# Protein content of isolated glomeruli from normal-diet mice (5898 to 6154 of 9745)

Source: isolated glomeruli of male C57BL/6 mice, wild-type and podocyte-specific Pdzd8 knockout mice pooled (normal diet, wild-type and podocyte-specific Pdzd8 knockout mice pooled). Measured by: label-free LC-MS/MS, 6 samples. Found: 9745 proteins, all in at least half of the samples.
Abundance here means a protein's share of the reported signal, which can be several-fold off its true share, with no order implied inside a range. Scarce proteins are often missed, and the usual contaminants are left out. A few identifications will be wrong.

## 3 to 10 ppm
4930523C07Rik (RIKEN cDNA 4930523C07 gene); Aagab (Alpha- and gamma-adaptin-binding protein p34); Abcc4 (ATP-binding cassette sub-family C member 4); Acacb (Acetyl-CoA carboxylase 2); Acot12 (Acetyl-coenzyme A thioesterase); Acot4 (Peroxisomal succinyl-coenzyme A thioesterase); Adarb1 (Double-stranded RNA-specific editase 1); Adgrg1 (Adhesion G-protein coupled receptor G1); Adh5 (Alcohol dehydrogenase class-3); Adi1 (Acireductone dioxygenase); Agpat2 (1-acyl-sn-glycerol-3-phosphate acyltransferase beta); Aldh1l2 (Mitochondrial 10-formyltetrahydrofolate dehydrogenase); Alg12 (Dol-P-Man:Man(7)GlcNAc(2)-PP-Dol alpha-1,6-mannosyltransferase); Angel2 (Protein angel homolog 2); Aopep (Aminopeptidase O); Ap1m2 (AP-1 complex subunit mu-2); Arhgap39 (Rho GTPase-activating protein 39); Arid4b (AT-rich interactive domain-containing protein 4B); Arl2bp (ADP-ribosylation factor-like protein 2-binding protein); Atg101 (Autophagy-related protein 101).
Birc2 (Baculoviral IAP repeat-containing protein 2); Bloc1s5 (Biogenesis of lysosome-related organelles complex 1 subunit 5); Blzf1 (Golgin-45); Brpf1 (Peregrin); Bscl2 (Seipin); Cactin (Splicing factor Cactin); Camkk2 (Calcium/calmodulin-dependent protein kinase kinase 2); Camsap1 (Calmodulin-regulated spectrin-associated protein 1); Casp1 (Caspase-1); Ccnc (Cyclin-C); Ccnh (Cyclin-H); Ccnt2 (Cyclin-T2); Cers4 (Ceramide synthase 4); Chd1 (Chromodomain-helicase-DNA-binding protein 1); Chd9 (Chromodomain-helicase-DNA-binding protein 9); Chlsn (Cholesin); Ciz1 (CDKN1A-interacting zinc finger protein 1); Cldn15 (Claudin-15); Clp1 (Polyribonucleotide 5'-hydroxyl-kinase Clp1); Cmc4 (Cx9C motif-containing protein 4).
Cntln (Centlein); Col4a6 (Collagen, type IV, alpha 6); Commd6 (COMM domain-containing protein 6); Cpsf4 (Cleavage and polyadenylation specificity factor subunit 4); Ctu2 (Cytoplasmic tRNA 2-thiolation protein 2); Cygb (Cytoglobin); Cyhr1 (Cysteine and histidine-rich protein 1); Dapk1 (Death-associated protein kinase 1); Dcaf6 (DDB1- and CUL4-associated factor 6); Dcp2 (m7GpppN-mRNA hydrolase); Dcun1d2 (DCN1-like protein 2); Ddx55 (ATP-dependent RNA helicase DDX55); Dhx33 (ATP-dependent RNA helicase DHX33); Dynlt1 (Dynein light chain Tctex-type 1); Eif2b1 (Translation initiation factor eIF2B subunit alpha); Emc3 (ER membrane protein complex subunit 3); Enpp6 (Glycerophosphocholine cholinephosphodiesterase ENPP6); Epha3 (Ephrin type-A receptor 3); Exoc3l1 (Exocyst complex component 3-like protein); Ezh1 (Histone-lysine N-methyltransferase EZH1).
Faim (Fas apoptotic inhibitory molecule 1); Fam193a (Protein FAM193A); Fbxo2 (F-box only protein 2); Fbxo21 (F-box only protein 21); Fdx2 (Ferredoxin-2, mitochondrial); Fes (Tyrosine-protein kinase Fes/Fps); Folr1 (Folate receptor alpha); Gabarapl1 (Gamma-aminobutyric acid receptor-associated protein-like 1); Gabarapl2 (Gamma-aminobutyric acid receptor-associated protein-like 2); Gas2l1 (GAS2-like protein 1); Gbp3 (Guanylate-binding protein 3); Gipc2 (PDZ domain-containing protein GIPC2); Gkap1 (G kinase-anchoring protein 1); Gla (Alpha-galactosidase A); Glb1l (Beta-galactosidase-1-like protein); Glb1l2 (Beta-galactosidase-1-like protein 2); Gnaz (Guanine nucleotide-binding protein G(z) subunit alpha); Gpat3 (Glycerol-3-phosphate acyltransferase 3); Gtf2e2 (General transcription factor IIE subunit 2); H2-Q10 (H-2 class I histocompatibility antigen, Q10 alpha chain).
Haus4 (HAUS augmin-like complex subunit 4); Haus6 (HAUS augmin-like complex, subunit 6); Heatr3 (HEAT repeat-containing protein 3); Heca (Hdc homolog, cell cycle regulator); Hlcs (Biotin--protein ligase); Hps6 (BLOC-2 complex member HPS6); Iba57 (Iron-sulfur cluster assembly factor IBA57, mitochondrial); Ift70a1 (Intraflagellar transport protein 70A1); Ighg2b (Immunoglobulin heavy constant gamma 2B); Ints12 (Integrator complex subunit 12); Ip6k1 (Inositol hexakisphosphate kinase 1); Irf2 (Interferon regulatory factor 2); Katna1 (Katanin p60 ATPase-containing subunit A1); Kbtbd11 (Kelch repeat and BTB domain-containing protein 11); Kbtbd7 (Kelch repeat and BTB (POZ) domain-containing 7); Kcmf1 (E3 ubiquitin-protein ligase KCMF1); Khdc4 (KH homology domain-containing protein 4); Kif3c (Kinesin-like protein KIF3C); Klf13 (Krueppel-like factor 13); Klhl22 (Kelch-like protein 22).
Leng1 (Leukocyte receptor cluster member 1 homolog); Lig1 (DNA ligase 1); Lsm14b (Protein LSM14 homolog B); Mafk (Transcription factor MafK); Masp1 (Mannan-binding lectin serine protease 1); Mbl2 (Mannose-binding protein C); Mblac2 (Acyl-coenzyme A thioesterase MBLAC2); Med20 (Mediator of RNA polymerase II transcription subunit 20); Med4 (Mediator of RNA polymerase II transcription subunit 4); Mfsd6 (Major facilitator superfamily domain-containing protein 6); Mgrn1 (E3 ubiquitin-protein ligase MGRN1); Micu1 (Calcium uptake protein 1, mitochondrial); Mllt6 (Myeloid/lymphoid or mixed-lineage leukemia); Mmrn2 (Multimerin-2); Mocos (Molybdenum cofactor sulfurase); Mogat1 (2-acylglycerol O-acyltransferase 1); Mpg (DNA-3-methyladenine glycosylase); Mpnd (MPN domain-containing protein); Mrpl11 (Large ribosomal subunit protein uL11m); Mrpl16 (Large ribosomal subunit protein uL16m).
Mrpl2 (Large ribosomal subunit protein uL2m); Mrpl24 (Large ribosomal subunit protein uL24m); Mrpl28 (Large ribosomal subunit protein bL28m); Mrpl3 (Large ribosomal subunit protein uL3m); Mrpl50 (Large ribosomal subunit protein mL50); Mrpl9 (Large ribosomal subunit protein bL9m); Mrps25 (Small ribosomal subunit protein mS25); Mtmr11 (Myotubularin-related protein 11); N4bp1 (NEDD4-binding protein 1); Naprt (Nicotinate phosphoribosyltransferase); Nav1 (Neuron navigator 1); Ndc1 (Nucleoporin NDC1); Ndufb1 (NADH dehydrogenase [ubiquinone] 1 beta subcomplex subunit 1); Nfix (Nuclear factor 1 X-type); Nfx1 (Transcriptional repressor NF-X1); Ngb (Neuroglobin); Ngdn (Neuroguidin); Nhsl1 (NHS-like protein 1); Noc4l (Nucleolar complex protein 4 homolog); Notch4 (Neurogenic locus notch homolog protein 4).
Nt5dc3 (5'-nucleotidase domain-containing protein 3); Nudt8 (Mitochondrial coenzyme A diphosphatase NUDT8); Nup42 (Nucleoporin NUP42); Nynrin (Protein NYNRIN); Osbpl6 (Oxysterol-binding protein-related protein 6); Oscp1 (Protein OSCP1); Pank2 (Pantothenate kinase 2, mitochondrial); Parp10 (Protein mono-ADP-ribosyltransferase PARP10); Parp2 (Poly [ADP-ribose] polymerase 2); Pdcd2 (Programmed cell death protein 2); Pex6 (Peroxisomal ATPase PEX6); Pick1 (PRKCA-binding protein); Pigb (GPI alpha-1,2-mannosyltransferase 3); Pisd (Phosphatidylserine decarboxylase proenzyme, mitochondrial); Plbd1 (Phospholipase B-like 1); Plcd3 (1-phosphatidylinositol 4,5-bisphosphate phosphodiesterase delta-3); Plekhg3 (Pleckstrin homology domain-containing family G member 3); Plscr4 (Phospholipid scramblase 4); Pnkd (Probable thioesterase PNKD); Polr1a (DNA-directed RNA polymerase I subunit RPA1).
Pomgnt1 (Protein O-linked-mannose beta-1,2-N-acetylglucosaminyltransferase 1); Pomgnt2 (Protein O-linked-mannose beta-1,4-N-acetylglucosaminyltransferase 2); Ppm1d (Protein phosphatase 1D); Ppp1r1a (Protein phosphatase 1 regulatory subunit 1A); Pros1 (Vitamin K-dependent protein S); Prune2 (Protein prune homolog 2); Ptgr1 (Prostaglandin reductase 1); Ptprc (Receptor-type tyrosine-protein phosphatase C); R3hdm1 (R3H domain-containing 1); R3hdm2 (R3H domain-containing protein 2); Rabepk (Rab9 effector protein with kelch motifs); Raf1 (RAF proto-oncogene serine/threonine-protein kinase); Rasgrp3 (RAS, guanyl-releasing protein 3); Rassf10 (Ras association domain-containing protein 10); Rbm15b (Putative RNA-binding protein 15B); Rdh5 (Retinol dehydrogenase 5); Reps2 (RalBP1-associated Eps domain-containing protein 2); Rfc3 (Replication factor C subunit 3); Rhbdl3 (Rhomboid-related protein 3); Riok2 (Serine/threonine-protein kinase RIO2).
Rit1 (GTP-binding protein Rit1); Rnf170 (E3 ubiquitin-protein ligase RNF170); Rps19bp1 (Active regulator of SIRT1); Rps6kc1 (Ribosomal protein S6 kinase delta-1); Rrad (GTP-binding protein RAD); Rrp1 (Ribosomal RNA processing protein 1 homolog A); Rspry1 (RING finger and SPRY domain-containing protein 1); Sav1 (Protein salvador homolog 1); Scaf1 (Splicing factor, arginine/serine-rich 19); Selenon (Selenoprotein N); Serinc5 (Serine incorporator 5); Serpina1d (Alpha-1-antitrypsin 1-4); Shkbp1 (SH3KBP1-binding protein 1); Sigirr (Single Ig IL-1-related receptor); Sirt7 (NAD-dependent protein deacetylase sirtuin-7); Skap2 (Src kinase-associated phosphoprotein 2); Slc7a6os (Probable RNA polymerase II nuclear localization protein SLC7A6OS); Slc9a6 (Sodium/hydrogen exchanger 6); Smad5 (Mothers against decapentaplegic homolog 5); Smc2 (Structural maintenance of chromosomes protein 2).
Spice1 (Spindle and centriole-associated protein 1); Spon1 (Spondin-1); Spout1 (28S rRNA (uridine-N(3))-methyltransferase); Strada (STE20-related kinase adapter protein alpha); Surf2 (Surfeit locus protein 2); Syvn1 (E3 ubiquitin-protein ligase synoviolin); Tab2 (TGF-beta-activated kinase 1 and MAP3K7-binding protein 2); Tbpl1 (TATA box-binding protein-like 1); Tdg (G/T mismatch-specific thymine DNA glycosylase); Tesl1 (Testin); Tfam (Transcription factor A, mitochondrial); Timm8b (Mitochondrial import inner membrane translocase subunit Tim8 B); Timm9 (Mitochondrial import inner membrane translocase subunit Tim9); Tle4 (Transducin-like enhancer protein 4); Tmem38b (Trimeric intracellular cation channel type B); Tnrc6c (Trinucleotide repeat-containing gene 6C protein); Tox4 (TOX high mobility group box family member 4); Tpst1 (Protein-tyrosine sulfotransferase 1); Traf2 (TNF receptor-associated factor 2); Trim2 (Tripartite motif-containing protein 2).
Trpv4 (Transient receptor potential cation channel subfamily V member 4); Tsen54 (tRNA-splicing endonuclease subunit Sen54); Ttc9c (Tetratricopeptide repeat protein 9C); Ttf1 (Transcription termination factor 1); Ubac1 (Ubiquitin-associated domain-containing protein 1); Ube2b (Ubiquitin-conjugating enzyme E2 B); Ube2j1 (Ubiquitin-conjugating enzyme E2 J1); Ubqln4 (Ubiquilin-4); Ubr7 (Putative E3 ubiquitin-protein ligase UBR7); Uggt2 (UDP-glucose glycoprotein glucosyltransferase 2); Ugt8 (2-hydroxyacylsphingosine 1-beta-galactosyltransferase); Uri1 (Unconventional prefoldin RPB5 interactor); Urm1 (Ubiquitin-related modifier 1); Usf2 (Upstream stimulatory factor 2); Usp12 (Ubiquitin carboxyl-terminal hydrolase 12); Usp33 (Ubiquitin carboxyl-terminal hydrolase 33); Usp46 (Ubiquitin carboxyl-terminal hydrolase 46); Usp53 (Ubiquitin carboxyl-terminal hydrolase 53); Usp54 (Ubiquitin carboxyl-terminal hydrolase 54); Vamp2 (Vesicle-associated membrane protein 2).
Vegfa (Vascular endothelial growth factor A, long form); Vezf1 (Vascular endothelial zinc finger 1); Vrk2 (Serine/threonine-protein kinase VRK2); Vsig10 (V-set and immunoglobulin domain-containing protein 10); Wdr74 (WD repeat-containing protein 74); Wrn (Bifunctional 3'-5' exonuclease/ATP-dependent helicase WRN); Wwox (WW domain-containing oxidoreductase); Xpr1 (Solute carrier family 53 member 1); Yju2 (Splicing factor YJU2); Zbtb1 (Zinc finger and BTB domain-containing protein 1); Zfand1 (AN1-type zinc finger protein 1); Zfp91 (E3 ubiquitin-protein ligase ZFP91); Zfyve21 (Zinc finger FYVE domain-containing protein 21); Zfyve26 (Zinc finger FYVE domain-containing protein 26); Zmym3 (Zinc finger MYM-type protein 3); Znf639 (Zinc finger protein 639); Zscan26 (Zinc finger and SCAN domain-containing protein 26).